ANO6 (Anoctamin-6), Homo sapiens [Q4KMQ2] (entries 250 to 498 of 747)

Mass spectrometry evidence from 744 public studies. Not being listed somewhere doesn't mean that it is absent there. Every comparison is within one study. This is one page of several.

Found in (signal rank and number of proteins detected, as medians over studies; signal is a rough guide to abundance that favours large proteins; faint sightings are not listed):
  left atrium; #2700 of 5300 (1 study)
  cancer-associated fibroblasts; #3000 of 6700 (2 studies, 2500 to 3600)
  KGN cells; #2400 of 4100 (1 study)
  KYSE-270 cells; #3400 of 8300 (1 study)
  white matter; #2700 of 5200 (2 studies, 2300 to 3100)
  Ewing sarcoma xenograft tumors (Homo sapiens with Mus musculus); #2800 of 5600 (1 study)
  SW620 cells; #3100 of 6800 (3 studies, 2800 to 4400)
  heart left ventricle; #3100 of 6800 (2 studies, 3000 to 3100)
  mitral valve; #2000 of 3000 (1 study)
  enteroids; #3000 of 6300 (1 study)
  iPSC-derived cardiomyocytes; #3000 of 6200 (5 studies, 1800 to 3300)
  SK-MEL-239 cells; #2600 of 4700 (1 study)
  SK-N-BE(2) cells (Homo sapiens with Human alphaherpesvirus 3); #2800 of 5600 (1 study)
  low-grade serous ovarian carcinoma cell lines; #2800 of 5500 (1 study)
  SK-MEL-28 cells; #3900 of 11000 (1 study)
  neutrophils; #2400 of 4100 (2 studies, 2000 to 2900)
  myoblasts (Homo sapiens with Zika virus); #2200 of 3300 (1 study)
  HT-29 cells; #3500 of 8300 (4 studies, 2600 to 4200)
  liver; #2600 of 4900 (12 studies, middle half 2000 to 3000)
  MFM223 and MDA-MB-231 cells; #3200 of 6900 (1 study)
  brainstem; #2400 of 4000 (1 study)
  adrenal gland; #3200 of 6900 (2 studies, 2700 to 3700)
  MCF7 and T47D cells; #3300 of 7400 (1 study)
  EA.hy926 cells; #3400 of 7900 (2 studies, 3000 to 3800)
  right atrial appendage; #2400 of 3900 (1 study)
  SU.86.86 cells; #3400 of 7900 (1 study)
  RCC4 cells; #3100 of 6300 (1 study)
  HFFF2 cells (Homo sapiens with Human betaherpesvirus 5); #3200 of 6800 (1 study)
  cardiac organoids; #2800 of 5200 (2 studies, 2200 to 3400)
  coronary artery endothelial cells; #2400 of 3900 (2 studies, 2000 to 2800)
  SW480 cells; #3400 of 7900 (5 studies, 3200 to 4000)
  skeletal muscle; #2700 of 4900 (2 studies, 2500 to 2900)
  Kasumi-1 cells; #2600 of 4500 (2 studies, 1800 to 3400)
  T cells; #2800 of 5100 (3 studies, 2100 to 3600)
  OECM-1 cells; #3200 of 6700 (1 study)
  glioblastoma cells; #3300 of 7200 (3 studies, 2400 to 4400)
  Huh1 cells; #3000 of 5900 (2 studies, 2300 to 3700)
  QH cells; #2300 of 3500 (1 study)
  myoblasts; #2300 of 3400 (1 study)
  Mast97 cells; #3600 of 8700 (1 study)
  BeWo b30 cells; #2500 of 4000 (1 study)
  HK-2 cells (Homo sapiens with Severe acute respiratory syndrome coronavirus 2); #2600 of 4300 (1 study)
  skin organoid epidermis; #3300 of 7100 (1 study)
  peripheral blood AML blasts; #2900 of 5500 (1 study)
  AC16 cells (Homo sapiens with Severe acute respiratory syndrome coronavirus 2); #2600 of 4400 (1 study)
  PC-3 cells; #3400 of 7600 (3 studies, 1800 to 5200)
  giant cell tumor of bone cells; #3300 of 7000 (1 study)
  osteosarcoma cells; #3300 of 7100 (1 study)
  HMC3 cells; #3600 of 8100 (2 studies, 2600 to 4500)
  granulosa cells; #2400 of 3700 (2 studies, 1800 to 3000)
  DKFZ-BT66 cells; #3000 of 5700 (1 study)
  AML blasts; #3000 of 5800 (2 studies, 2600 to 3400)
  U2OS cells; #3400 of 7500 (8 studies, middle half 2800 to 3900)
  Calu-3 cells; #3400 of 7400 (2 studies, 1600 to 5200)
  neuroblastoma cells; #2500 of 3800 (1 study)
  pancreatic islets; #3000 of 5800 (2 studies, 1700 to 4400)
  SaOS-2 cells; #3300 of 7000 (1 study)
  Panc 10.05 cells; #3000 of 5500 (1 study)
  left ventricle; #2800 of 5000 (5 studies, 2300 to 4000)
  MNT-1 cells; #3000 of 5800 (2 studies, 1200 to 4900)
  brain; #3000 of 5700 (2 studies, 2000 to 4000)
  iPSC-derived neural cells; #3700 of 8300 (1 study)
  cardiac fibroblasts; #2500 of 3900 (1 study)
  A549-hACE2 cells; #3300 of 6700 (1 study)
  VL-17A cells; #3200 of 6100 (1 study)
  A549-hACE2 cells (Homo sapiens with Severe acute respiratory syndrome coronavirus 2); #3300 of 6700 (1 study)
  metastatic pancreatic ductal adenocarcinoma tumor; #3400 of 7000 (1 study)
  U1 cells (Homo sapiens with Human immunodeficiency virus 1); #3300 of 6400 (1 study)
  cerebral cortex; #3200 of 6100 (2 studies, 3000 to 3400)
  PL-21 cells; #3100 of 5700 (1 study)
  SD-1 cells; #3100 of 5700 (1 study)
  prostate cancer organoids; #3400 of 7100 (1 study)
  iPSC-derived macrophages; #3500 of 7200 (2 studies, 3400 to 3500)
  skin; #2800 of 4700 (5 studies, 2100 to 3500)
  hippocampus; #3000 of 5300 (1 study)
  HaCaT cells; #3800 of 8400 (3 studies, 3200 to 3900)
  entorhinal cortex; #2900 of 4800 (1 study)
  KBM-7 cells; #3600 of 7500 (1 study)
  liver metastasis; #3500 of 7000 (1 study)
  SW1990 cells; #3500 of 7000 (1 study)
  RC-K8 cells; #3700 of 7800 (1 study)
  COR-L24 cells; #3800 of 8500 (1 study)
  cerebral organoids; #3700 of 7800 (1 study)
  BJ-5ta cells; #3300 of 6400 (1 study)
  testis; #3200 of 5700 (1 study)
  brain endothelial cells; #3800 of 8500 (1 study)
  PEO1 cells; #3300 of 6300 (1 study)
  HLE-B3 cells; #2800 of 4600 (1 study)
  MM6 cells; #3200 of 5900 (1 study)
  Jurkat cells; #3600 of 7500 (9 studies, middle half 3200 to 3800)
  Mono-Mac-6 cells; #3200 of 6000 (1 study)
  breast tumor; #3200 of 5700 (2 studies, 2200 to 4100)
  Hs 578T cells; #3200 of 5800 (1 study)
  1321N1 cells; #4400 of 11000 (1 study)
  TEX cells; #3500 of 6800 (1 study)
  SET-2 cells; #3200 of 5900 (1 study)
  intermediate monocytes; #2700 of 4100 (1 study)
  brain microvascular endothelial cells; #3400 of 6500 (2 studies, 2800 to 4100)
  DAOY cells; #3500 of 7000 (1 study)
  urothelial tumoroids; #2600 of 3800 (1 study)
  nasal epithelium ALI culture; #2800 of 4300 (1 study)
  embryonic stem cells; #3800 of 8100 (4 studies, 2900 to 5200)
  LS174T cells; #3300 of 6000 (1 study)
  HaCaT cells (Homo sapiens with Human alphaherpesvirus 1); #3200 of 5800 (1 study)
  CD34+ bone marrow cells; #2700 of 4100 (1 study)
  blastocyst; #3300 of 5800 (1 study)
  nasal epithelium ALI culture (Homo sapiens with Severe acute respiratory syndrome coronavirus 2); #2800 of 4300 (1 study)
  colon; #3000 of 4800 (3 studies, 3000 to 3100)
  Panc-1 cells; #3700 of 7200 (4 studies, 2900 to 4300)
  NCI-H1975 cells; #3900 of 7900 (1 study)
  MOLM-13 cells; #3800 of 7600 (2 studies, 3300 to 4300)
  melanoma; #3700 of 7400 (2 studies, 3500 to 4000)
  ME-1 cells; #3300 of 5800 (1 study)
  sperm; #3600 of 6800 (2 studies, 2300 to 4900)
  U-87 MG cells; #3800 of 7400 (3 studies, 1400 to 4800)
  patient-derived tumoroids; #3600 of 6600 (1 study)
  NCI-H2030 cells; #3300 of 5600 (2 studies, 2600 to 4000)
  RKO cells; #3700 of 7000 (3 studies, 3500 to 4000)
  SUM159PT cells; #3700 of 7200 (1 study)
  Flp-In T-REx 293 cells; #4000 of 8300 (1 study)
  pancreatic duct-like organoids; #3200 of 5200 (2 studies, 2700 to 3600)
  lung tumor; #3100 of 4700 (3 studies, 2100 to 4000)
  CD8+ CAR-T cells; #3600 of 6400 (1 study)
  medulloblastoma tumor; #4000 of 8300 (1 study)
  MCF-7 cells; #3700 of 6900 (9 studies, middle half 3000 to 4700)
  lung microvascular endothelial cells; #3000 of 4600 (1 study)
  LPS141 cells; #3700 of 6600 (1 study)
  differentiated neural progenitor cells; #3500 of 5900 (1 study)
  AC16 cells; #3600 of 6500 (2 studies, 3500 to 3800)
  HPAF-II cells; #3200 of 4900 (1 study)
  induced pluripotent stem cells; #4000 of 7700 (9 studies, middle half 3200 to 4300)
  medulloblastoma; #4000 of 7700 (2 studies)
  vertebra bone marrow; #3400 of 5400 (1 study)
  K562 cells; #4000 of 7700 (7 studies, 2500 to 5300)
  OCI-AML2 cells; #3500 of 6100 (1 study)
  Ewing sarcoma cells; #3900 of 7300 (1 study)
  colorectal tumor; #4100 of 8000 (2 studies, 3800 to 4500)
  NCI-H292 cells; #3500 of 6000 (1 study)
  mesenchymal stem cells; #3800 of 6900 (2 studies)
  microglia; #3900 of 7200 (1 study)
  iPSC-derived neurons; #4100 of 8100 (3 studies, 3700 to 5400)
  hTERT RPE-1 cells; #4100 of 7800 (2 studies, 2900 to 5300)
  pancreatic cancer cells; #3900 of 7000 (2 studies, 3100 to 4700)
  iPSC-derived cardiac cells; #3800 of 6800 (1 study)
  mammary xenograft tumor (Homo sapiens with Mus musculus); #4200 of 8100 (1 study)
  A375 cells; #3600 of 6100 (7 studies, 2900 to 4500)
  liver spheroids; #3600 of 5900 (1 study)
  hESC-derived organoids; #3900 of 7200 (1 study)
  MOLT-4 cells; #3500 of 5600 (2 studies, 3100 to 3800)
  HCT116 cells; #4100 of 7600 (10 studies, middle half 3800 to 4400)
  RS4;11 cells; #3600 of 5800 (1 study)
  PSN1 cells; #4400 of 8900 (1 study)
  A431 cells; #4100 of 7900 (3 studies, 3000 to 4300)
  HEK293 cells; #3900 of 7100 (22 studies, middle half 3300 to 4700)
  HEL92.1.7 cells; #3600 of 5800 (1 study)
  MM.1S cells; #3700 of 6400 (4 studies, 3100 to 4700)
  22Rv1 cells; #3700 of 6200 (2 studies, 2900 to 4400)
  CD4+ CAR-T cells; #3300 of 5100 (1 study)
  MV4-11 cells; #3900 of 7000 (4 studies, 3600 to 4200)
  ERα-CALUX cells; #3200 of 4700 (1 study)
  MAST109 cells; #4400 of 8700 (1 study)
  pelvis; #3500 of 5400 (1 study)
  glioma stem cells; #4400 of 8500 (2 studies)
  JJN-3 cells; #4400 of 8400 (1 study)
  AML cells; #3700 of 6000 (3 studies, 2500 to 4100)
  MCF10A cells; #4000 of 7300 (4 studies, 3000 to 5100)
  aortic smooth muscle cells; #3400 of 5300 (1 study)
  SK-MEL-2 cells; #4300 of 8000 (1 study)
  HEK293T cells (Homo sapiens with Severe acute respiratory syndrome coronavirus 2); #3400 of 5200 (1 study)
  myotubes; #3300 of 4800 (1 study)
  CD4+CCR6+ T cells; #3400 of 5000 (1 study)
  MDA-MB-468 cells; #5000 of 11000 (1 study)
  pancreas; #3800 of 6300 (2 studies, 3400 to 4200)
  CD4+ T cells; #4200 of 7700 (2 studies, 3600 to 4900)
  H1299 cells; #4200 of 7500 (2 studies, 3200 to 5200)
  vertebra; #3700 of 5700 (1 study)
  OPM-2 cells; #4400 of 8100 (1 study)
  pelvis bone marrow; #3600 of 5500 (1 study)
  KM12SM cells; #4000 of 6700 (1 study)
  head and neck squamous cell carcinoma tumor; #4700 of 9200 (1 study)
  iPSC-derived midbrain progenitor cells; #4000 of 6700 (1 study)
  prostate cancer cells; #4500 of 8400 (2 studies, 4500 to 4600)
  lung adenocarcinoma cells; #4200 of 7100 (2 studies, 3200 to 5300)
  fibroblasts (Homo sapiens with human cytomegalovirus); #4100 of 6600 (1 study)
  iPSC-derived dopaminergic neurons; #4700 of 8800 (1 study)
  HFFF-TERT fibroblasts (Homo sapiens with human cytomegalovirus); #3900 of 5800 (1 study)
  articular chondrocytes; #4300 of 7200 (1 study)
  MEG-01 cells; #4400 of 7300 (2 studies, 4100 to 4600)
  myocardium; #4000 of 6000 (1 study)
  OCI-AML5 cells; #4000 of 5900 (1 study)
  ovarian tumor; #4400 of 7300 (3 studies, 3500 to 4500)
  MIA PaCa-2 cells; #4300 of 6900 (4 studies, 3800 to 4700)
  SK-MEL-147 cells; #4700 of 8000 (1 study)
  LM2 cells; #4500 of 7400 (1 study)
  SIG-M5 cells; #4000 of 5800 (1 study)
  NB4 cells; #4100 of 6000 (1 study)
  colon organoids; #4600 of 7500 (1 study)
  LNCaP cells; #4600 of 7600 (2 studies, 3800 to 5400)
  UT-7 cells; #4100 of 5900 (1 study)
  OV81.2 cells; #4500 of 7200 (1 study)
  transplanted colon organoids; #4400 of 6700 (1 study)
  WM239A cells; #4500 of 7200 (1 study)
  skin tumor; #4300 of 6500 (1 study)
  jejunal enterocytes; #4200 of 6200 (1 study)
  trophectoderm-like cells; #5100 of 8600 (1 study)
  LP-1 cells; #4900 of 8100 (1 study)
  HEK293T cells; #4700 of 7400 (15 studies, middle half 3700 to 4900)
  embryoid bodies; #4600 of 7200 (1 study)
  EBC-1 cells; #4600 of 7100 (1 study)
  KM12C cells; #4500 of 6800 (1 study)
  CD34+ hematopoietic stem/progenitor cells; #4600 of 7000 (1 study)
  prefrontal cortex; #5100 of 8500 (1 study)
  cholangiocytes; #4800 of 7500 (1 study)
  leukemic stem/progenitor cells; #4900 of 7800 (1 study)
  BT-549 cells; #4800 of 7000 (1 study)
  BLM cells; #5100 of 7700 (1 study)
  HEK293 Flp-In cells; #5300 of 8400 (1 study)
  iPSC-derived neuronal cells; #5200 of 7600 (1 study)
  LS1034 cells; #5300 of 7900 (1 study)
  NCI-H660 cells; #6300 of 9500 (1 study)

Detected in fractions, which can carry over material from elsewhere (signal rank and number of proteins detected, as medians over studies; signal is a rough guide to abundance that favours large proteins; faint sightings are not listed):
  THP-1 cells, cell surface; #9 of 540 (1 study)
  monocytes, cell surface; #21 of 500 (1 study)
  pancreatic stellate cells, cell surface; #50 of 1800 (1 study)
  HFFF-TERT fibroblasts, cell surface; #60 of 1900 (2 studies, 54 to 65)
  plasma cells, cell surface; #86 of 3500 (1 study)
  KOPN-8 cells, cell surface; #69 of 2100 (1 study)
  B-ALL cell lines, cell surface; #52 of 750 (1 study)
  Ewing sarcoma xenograft tumors, plasma membrane (Homo sapiens with Mus musculus); #85 of 1800 (1 study)
  REH cells, cell surface; #96 of 2300 (1 study)
  SUP-B15 cells, cell surface; #99 of 2300 (1 study)
  RS4;11 cells, cell surface; #110 of 2600 (1 study)
  SEM cells, cell surface; #110 of 2400 (1 study)
  TOM-1 cells, cell surface; #120 of 2300 (1 study)
  ARH-77 cells, cell surface; #130 of 2500 (1 study)
  SH-SY5Y cells, cell surface; #130 of 2300 (1 study)
  B cells, cell surface; #54 of 380 (1 study)
  Caco-2 cells, membranes; #140 of 2600 (1 study)
  EBV B lymphoblastoid cells, cell surface; #150 of 2700 (1 study)
  HF-TERT fibroblasts, cell surface (Homo sapiens with human cytomegalovirus); #120 of 1700 (1 study)
  myeloma cell lines, cell surface; #87 of 850 (1 study)
  CD14+ monocytes, cell surface; #69 of 500 (1 study)
  PANC-1 cells, cell surface; #140 of 1400 (1 study)
  BV-173 cells, cell surface; #180 of 2500 (1 study)
  cerebrospinal fluid, extracellular vesicles; #81 of 470 (1 study)
  HaCaT cells, cell surface; #120 of 1100 (1 study)
  N/TERT keratinocytes, cell surface; #200 of 2800 (1 study)
  L363 cells, cell surface; #210 of 3000 (1 study)
  BEL-1 cells, cell surface; #200 of 2300 (1 study)
  metastatic melanoma tissue, extracellular vesicles; #320 of 6000 (1 study)